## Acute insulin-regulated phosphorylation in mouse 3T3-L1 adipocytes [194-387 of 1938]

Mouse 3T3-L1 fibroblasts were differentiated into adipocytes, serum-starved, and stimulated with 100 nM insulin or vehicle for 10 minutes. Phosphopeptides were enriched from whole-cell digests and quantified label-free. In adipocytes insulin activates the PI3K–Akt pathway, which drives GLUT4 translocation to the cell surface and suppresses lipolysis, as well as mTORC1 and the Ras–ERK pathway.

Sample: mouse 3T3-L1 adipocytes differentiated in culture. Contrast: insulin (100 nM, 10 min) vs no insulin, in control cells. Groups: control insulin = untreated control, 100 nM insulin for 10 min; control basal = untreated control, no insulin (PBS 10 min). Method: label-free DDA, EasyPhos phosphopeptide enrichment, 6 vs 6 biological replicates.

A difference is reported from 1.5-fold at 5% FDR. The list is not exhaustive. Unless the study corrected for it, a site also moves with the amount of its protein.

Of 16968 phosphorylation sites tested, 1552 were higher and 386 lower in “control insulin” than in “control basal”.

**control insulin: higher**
Gene name	Site	Accession	Protein name	Factor	Replicates agreeing
Htt	S623	P42859	Huntingtin	18×	4/4
Hdgfl2	S450	Q3UMU9	Hepatoma-derived growth factor-related protein 2	18×	6/6
Aspscr1	S279	Q8VBT9	Tether containing UBX domain for GLUT4	18×	6/6
Acaca	S5	Q5SWU9	Acetyl-CoA carboxylase 1	18×	6/6
Plekhg3	S1141	Q4VAC9	Pleckstrin homology domain-containing family G member 3	18×	6/6
Phka2	S735	Q8BWJ3	Phosphorylase b kinase regulatory subunit alpha, liver isoform	18×	6/6
Rragc	T10	Q99K70	Ras-related GTP-binding protein C	18×	2/2
Crtc2	S493	Q3U182	CREB-regulated transcription coactivator 2	18×	6/6
Senp7	S47	Q8BUH8	Sentrin-specific protease 7	18×	6/6
Atf7	T326	Q8R0S1	Cyclic AMP-dependent transcription factor ATF-7	17×	6/6
Tbc1d4	S595	Q8BYJ6	TBC1 domain family member 4	17×	6/6
Pde3b	S420	Q61409	cGMP-inhibited 3',5'-cyclic phosphodiesterase 3B	17×	2/2
Rhbdf2	S298	Q80WQ6	Inactive rhomboid protein 2	17×	6/6
Clip1	S158	Q922J3	CAP-Gly domain-containing linker protein 1	17×	2/2
Syne2	S4188	Q6ZWQ0	Nesprin-2	17×	4/4
Gga2	S418	Q6P5E6	ADP-ribosylation factor-binding protein GGA2	16×	6/6
Caskin2	S916	Q8VHK1	Caskin-2	16×	4/4
Eif4ebp1	T10	Q60876	Eukaryotic translation initiation factor 4E-binding protein 1	16×	6/6
Rab3gap1	S536	Q80UJ7	Rab3 GTPase-activating protein catalytic subunit	16×	6/6
Rhbdf2	S293	Q80WQ6	Inactive rhomboid protein 2	16×	6/6
Wiz	S1016	O88286	Protein Wiz	16×	6/6
Iws1	S667	Q8C1D8	Protein IWS1 homolog	16×	6/6
Numb	S229	Q9QZS3	Protein numb homolog	16×	3/3
Aak1	S844	Q3UHJ0	AP2-associated protein kinase 1	16×	6/6
Hbs1l	S63	Q69ZS7	HBS1-like protein	16×	6/6
Spice1	S765	Q8C804	Spindle and centriole-associated protein 1	16×	2/2
Ints3	S1040	Q7TPD0	Integrator complex subunit 3	16×	6/6
Akt1s1	T247	Q9D1F4	Proline-rich AKT1 substrate 1	16×	6/6
Ankle2	S820	Q6P1H6	Ankyrin repeat and LEM domain-containing protein 2	16×	6/6
Ankrd11	S1623	E9Q4F7	Ankyrin repeat domain-containing protein 11	15×	6/6
Crtc2	T468	Q3U182	CREB-regulated transcription coactivator 2	15×	3/3
Tom1	S462	O88746	Target of Myb1 membrane trafficking protein	15×	6/6
Gab2	S532	Q9Z1S8	GRB2-associated-binding protein 2	15×	6/6
Pank1	S11	Q8K4K6	Pantothenate kinase 1	15×	6/6
Dennd4c	S1221	A6H8H2	DENN domain-containing protein 4C	15×	6/6
Cdkn2aip	S124	Q8BI72	CDKN2A-interacting protein	15×	6/6
Dmtn	S29	Q9WV69	Dematin	14×	2/2
Ints3	S1034	Q7TPD0	Integrator complex subunit 3	14×	2/2
Irf2bp2	T375	E9Q1P8	Interferon regulatory factor 2-binding protein 2	14×	6/6
Nelfa	T277	Q8BG30	Negative elongation factor A	14×	6/6
Pdpk1	S43	Q9Z2A0	3-phosphoinositide-dependent protein kinase 1	14×	3/3
Tex2	S265	Q6ZPJ0	Testis-expressed protein 2	14×	6/6
Cux1	S1467	P53564	Homeobox protein cut-like 1	14×	5/5
Irs1	S498	P35569	Insulin receptor substrate 1	14×	5/5
Plekhg3	S1138	Q4VAC9	Pleckstrin homology domain-containing family G member 3	14×	5/5
Atl2	S24	Q6PA06	Atlastin-2	14×	6/6
Lrrc41	S276	Q8K1C9	Leucine-rich repeat-containing protein 41	14×	6/6
Asxl2	S590	Q8BZ32	Putative Polycomb group protein ASXL2	14×	6/6
Clcc1	S429 and/or S433	Q99LI2	Chloride channel CLIC-like protein 1	14×	6/6
Nup35	S25	Q8R4R6	Nucleoporin NUP35	14×	5/5
Cep170b	S421	Q80U49	Centrosomal protein of 170 kDa protein B	14×	4/4
Wdr81	S1570	Q5ND34	WD repeat-containing protein 81	14×	6/6
Arhgap35	S589	Q91YM2	Rho GTPase-activating protein 35	13×	6/6
Tbc1d2	T187	B1AVH7	TBC1 domain family member 2A	13×	5/5
Dock1	T1767	Q8BUR4	Dedicator of cytokinesis protein 1	13×	6/6
Mindy1	S103	Q76LS9	Ubiquitin carboxyl-terminal hydrolase MINDY-1	13×	6/6
Lmna	S424	P48678	Prelamin-A/C	13×	5/5
Rps6kb1	S441 and/or T444	Q8BSK8	Ribosomal protein S6 kinase beta-1	13×	6/6
Gorasp2	S418	Q99JX3	Golgi reassembly-stacking protein 2	13×	6/6
Mast2	S149	Q60592	Microtubule-associated serine/threonine-protein kinase 2	13×	6/6
Iws1	S666	Q8C1D8	Protein IWS1 homolog	13×	6/6
Cebpb	T179	P28033	CCAAT/enhancer-binding protein beta	13×	4/4
Tbc1d4	S276	Q8BYJ6	TBC1 domain family member 4	12×	6/6
Nfia	S303	Q02780	Nuclear factor 1 A-type	12×	6/6
Mtss2	Y567	Q6P9S0	Protein MTSS 2	12×	6/6

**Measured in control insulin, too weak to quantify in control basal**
Symbol	Residue	Accession	Protein	Replicates detected
Tpr	T2205	F6ZDS4	Nucleoprotein TPR	5/6
Bcl9	S872	Q9D219	B-cell CLL/lymphoma 9 protein	6/6
Mical3	S687	Q8CJ19	[F-actin]-monooxygenase MICAL3	5/6
Gab2	S143	Q9Z1S8	GRB2-associated-binding protein 2	6/6
Syne2	S6376	Q6ZWQ0	Nesprin-2	5/6
Ei24	S47	Q61070	Etoposide-induced protein 2.4	6/6
Slc4a4	T249	O88343	Electrogenic sodium bicarbonate cotransporter 1	5/6
Eif4ebp2	S4	P70445	Eukaryotic translation initiation factor 4E-binding protein 2	5/6
Mon1a	S79	Q6PDG8	Vacuolar fusion protein MON1 homolog A	6/6
Insr	S1304	P15208	Insulin receptor	5/6
Eya3	S196	P97480	Protein phosphatase EYA3	5/6
Akt3	S476	Q9WUA6	RAC-gamma serine/threonine-protein kinase	5/6
Lrch1	T528	P62046	Leucine-rich repeat and calponin homology domain-containing protein 1	6/6
Pde3b	S507	Q61409	cGMP-inhibited 3',5'-cyclic phosphodiesterase 3B	6/6
Cdc42ep1	T197	Q91W92	Cdc42 effector protein 1	6/6
Rfx5	S535 and/or S538	Q9JL61	DNA-binding protein Rfx5	6/6
Map2k4	S78	P47809	Dual specificity mitogen-activated protein kinase kinase 4	5/6
Map3k3	S337	Q61084	Mitogen-activated protein kinase kinase kinase 3	6/6
Gab1	Y660	Q9QYY0	GRB2-associated-binding protein 1	6/6
Bicral	S939	Q8CHH5	BRD4-interacting chromatin-remodeling complex-associated protein-like	6/6
Gtf2i	S103	Q9ESZ8	General transcription factor II-I	5/6
Usp24	S85	B1AY13	Ubiquitin carboxyl-terminal hydrolase 24	5/6
Clmn	T360	Q8C5W0	Calmin	6/6
Caskin2	S904	Q8VHK1	Caskin-2	6/6
Ccdc50	S32	Q810U5	Coiled-coil domain-containing protein 50	6/6
Atxn1	S62	P54254	Ataxin-1	6/6
Ivns1abp	T330	Q920Q8	Influenza virus NS1A-binding protein homolog	6/6
Parp9	S42	Q8CAS9	Protein mono-ADP-ribosyltransferase PARP9	6/6
Thoc5	T328	Q8BKT7	THO complex subunit 5 homolog	6/6
Bcar1	S143	Q61140	Breast cancer anti-estrogen resistance protein 1	6/6
Ahcyl1	S2	Q80SW1	S-adenosylhomocysteine hydrolase-like protein 1	6/6
Lin9	S65	Q8C735	Protein lin-9 homolog	6/6
Kif13b	S1512	A0A286YCV9	Kinesin family member 13B	6/6
Miga2	S129	Q8BK03	Mitoguardin 2	5/6
Pde3b	S512	Q61409	cGMP-inhibited 3',5'-cyclic phosphodiesterase 3B	6/6
Szt2	S2135	A2A9C3	KICSTOR complex protein SZT2	6/6
Irs1	Y1173	P35569	Insulin receptor substrate 1	6/6
Cfdp1	S66	O88271	Craniofacial development protein 1	6/6
R3hcc1	S196	Q8BSI6	R3H and coiled-coil domain-containing protein 1	5/6
Tulp3	S167	O88413	Tubby-related protein 3	5/6
Pald1	S347	P70261	Paladin	6/6
Frs2	S177	Q8C180	Fibroblast growth factor receptor substrate 2	5/6
Rragc	T393	Q99K70	Ras-related GTP-binding protein C	5/6
Parp3	S8	Q3ULW8	Protein mono-ADP-ribosyltransferase PARP3	5/6
Mtmr14	S528	Q8VEL2	Phosphatidylinositol-3,5-bisphosphate 3-phosphatase MTMR14	6/6
Cables1	S203	Q9ESJ1	CDK5 and ABL1 enzyme substrate 1	5/6
Ppdpf	Y35	Q9CR37	Pancreatic progenitor cell differentiation and proliferation factor	6/6
Ehbp1	T673	Q69ZW3	EH domain-binding protein 1	5/6
Pde3b	S538	Q61409	cGMP-inhibited 3',5'-cyclic phosphodiesterase 3B	6/6
Akt1	S473	P31750	RAC-alpha serine/threonine-protein kinase	5/6
Irs2	S343 and/or T347	P81122	Insulin receptor substrate 2	6/6
Akap10	S278	O88845	A-kinase anchor protein 10, mitochondrial	6/6
Znf503	T104	Q7TMA2	Zinc finger protein 503	6/6
Pbrm1	S948	Q8BSQ9	Protein polybromo-1	6/6
Dlc1	S206	Q9R0Z9	Rho GTPase-activating protein 7	5/6
Irs1	Y983	P35569	Insulin receptor substrate 1	6/6
Rfx7	S418	F8VPJ6	DNA-binding protein RFX7	6/6
Slc2a4	S497	P14142	Solute carrier family 2, facilitated glucose transporter member 4	5/6
Epb41l5	S655	Q8BGS1	Band 4.1-like protein 5	6/6
Itpkb	S48	B2RXC2	Kinase	6/6
Senp2	S332	Q91ZX6	Sentrin-specific protease 2	6/6
Mettl1	S21	Q9Z120	tRNA (guanine-N(7)-)-methyltransferase	6/6
Rfx1	S175	P48377	MHC class II regulatory factor RFX1	5/6
Ankle2	S266	Q6P1H6	Ankyrin repeat and LEM domain-containing protein 2	5/6

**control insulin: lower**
Gene	Residue	Protein id	Description	Factor	Replicates agreeing
Plin1	S81	Q8CGN5	Perilipin-1	4×	6/6
Slc4a4	S256	O88343	Electrogenic sodium bicarbonate cotransporter 1	4×	5/5
Osbpl11	S183	Q8CI95	Oxysterol-binding protein-related protein 11	4×	6/6
Ncor2	S1745	Q9WU42	Nuclear receptor corepressor 2	4×	4/4
MGI:2138299	S189	Q922M7	Ashwin	3.9×	6/6
Phkb	S19	Q7TSH2	Phosphorylase b kinase regulatory subunit beta	3.9×	6/6
Nfia	S310	Q02780	Nuclear factor 1 A-type	3.9×	6/6
Slain2	S350	Q8CI08	SLAIN motif-containing protein 2	3.8×	6/6
MGI:1921461	S972	Q3TEI4	Uncharacterized protein C15orf39 homolog	3.8×	6/6
Plin4	S1126	O88492	Perilipin-4	3.8×	3/3
Eepd1	S25	Q3TGW2	Endonuclease/exonuclease/phosphatase family domain-containing protein 1	3.8×	4/4
Tns1	S1062	E9Q0S6	Tensin-1	3.8×	6/6
Bcl9l	S984	Q67FY2	B-cell CLL/lymphoma 9-like protein	3.7×	6/6
Gcc2	S14 and/or T16	Q8CHG3	GRIP and coiled-coil domain-containing protein 2	3.7×	4/4
Eif3c	S13	Q8R1B4	Eukaryotic translation initiation factor 3 subunit C	3.7×	5/5
Mrgbp	S191	Q9DAT2	MRG/MORF4L-binding protein	3.7×	6/6
Iws1	T672	Q8C1D8	Protein IWS1 homolog	3.6×	5/5
Mast3	S1217	Q3U214	Microtubule-associated serine/threonine-protein kinase 3	3.6×	6/6
Lipe	S651	P54310	Hormone-sensitive lipase	3.6×	6/6
Phldb1	T518	Q6PDH0	Pleckstrin homology-like domain family B member 1	3.6×	6/6
Trim56	S448	Q80VI1	E3 ubiquitin-protein ligase TRIM56	3.6×	6/6
Fhip1b	S900	Q3U2I3	FHF complex subunit HOOK-interacting protein 1B	3.6×	5/5
Slc4a7	S250	Q8BTY2	Sodium bicarbonate cotransporter 3	3.6×	4/4
Helb	S942	Q6NVF4	DNA helicase B	3.5×	2/2
Kank2	T14 and/or S19	Q8BX02	KN motif and ankyrin repeat domain-containing protein 2	3.5×	6/6
Plpp6	S67	Q9D4F2	Polyisoprenoid diphosphate/phosphate phosphohydrolase PLPP6	3.4×	5/5
Map4k4	S836	P97820	Mitogen-activated protein kinase kinase kinase kinase 4	3.4×	2/2
Depdc5	S1032	P61460	GATOR1 complex protein DEPDC5	3.4×	2/2
Pdzd2	S951	E9Q1M1	PDZ domain-containing protein 2	3.4×	5/5
Dlc1	S499	Q9R0Z9	Rho GTPase-activating protein 7	3.3×	2/2
Irf2bp2	S443	E9Q1P8	Interferon regulatory factor 2-binding protein 2	3.3×	6/6
Nrip1	S799	Q8CBD1	Nuclear receptor-interacting protein 1	3.3×	6/6
Irs1	S336	P35569	Insulin receptor substrate 1	3.3×	5/6
Irs1	S318	P35569	Insulin receptor substrate 1	3.3×	5/5
Nufip2	Y219	Q5F2E7	FMR1-interacting protein NUFIP2	3.3×	3/3
Mast3	S1215	Q3U214	Microtubule-associated serine/threonine-protein kinase 3	3.3×	6/6
Tsc22d4	T57	Q9EQN3	TSC22 domain family protein 4	3.2×	6/6
Cdc42bpa	S1697	Q3UU96	Serine/threonine-protein kinase MRCK alpha	3.2×	5/5
Cep170	S1040	Q6A065	Centrosomal protein of 170 kDa	3.2×	6/6
Cep170	T1044	Q6A065	Centrosomal protein of 170 kDa	3.2×	6/6
Raph1	S850	F2Z3U3	Ras association (RalGDS/AF-6) and pleckstrin homology domains 1	3.2×	3/3
Tcp11l2	S46	Q8K1H7	T-complex protein 11-like protein 2	3.2×	4/4
Ensa	S109	P60840	Alpha-endosulfine	3.2×	6/6
Pip4p2	S16	Q9CZX7	Type 2 phosphatidylinositol 4,5-bisphosphate 4-phosphatase	3.2×	3/3
Ppp1r3d	S113	A2AJW4	Protein phosphatase 1 regulatory subunit	3.1×	6/6
Zranb2	S288	Q9R020	Zinc finger Ran-binding domain-containing protein 2	3.1×	6/6
Bcl7b	S108	Q921K9	B-cell CLL/lymphoma 7 protein family member B	3.1×	6/6
Sorbs1	S1205	Q62417	Sorbin and SH3 domain-containing protein 1	3.1×	5/5
Srrm1	S784	Q52KI8	Serine/arginine repetitive matrix protein 1	3.1×	6/6
Agfg1	T177	Q8K2K6	Arf-GAP domain and FG repeat-containing protein 1	3.1×	6/6
Pip4p2	S10	Q9CZX7	Type 2 phosphatidylinositol 4,5-bisphosphate 4-phosphatase	3.1×	2/2
Arid4a	S159	F8VPQ2	AT-rich interactive domain-containing protein 4A	3×	5/5
Nufip2	T221	Q5F2E7	FMR1-interacting protein NUFIP2	3×	5/5
Myo18a	S98	Q9JMH9	Unconventional myosin-XVIIIa	3×	4/4
Tmcc3	S242	Q8R310	Transmembrane and coiled-coil domain protein 3	3×	5/5
Kansl3	S511 and/or S515	A2RSY1	KAT8 regulatory NSL complex subunit 3	3×	6/6
Gtf2f1	S433	Q3THK3	General transcription factor IIF subunit 1	3×	6/6
Camkk2	S99	Q8C078	Calcium/calmodulin-dependent protein kinase kinase 2	3×	5/5
Gys1	S711	Q9Z1E4	Glycogen [starch] synthase, muscle	2.9×	6/6
Palm	S112	Q9Z0P4	Paralemmin-1	2.9×	4/4
Nrip1	S804	Q8CBD1	Nuclear receptor-interacting protein 1	2.9×	6/6
Arhgef17	S994	Q80U35	Rho guanine nucleotide exchange factor 17	2.9×	5/5
Trim56	S450	Q80VI1	E3 ubiquitin-protein ligase TRIM56	2.9×	6/6
Map2	S1602	P20357	Microtubule-associated protein 2	2.9×	6/6
Slc4a4	T254	O88343	Electrogenic sodium bicarbonate cotransporter 1	2.9×	6/6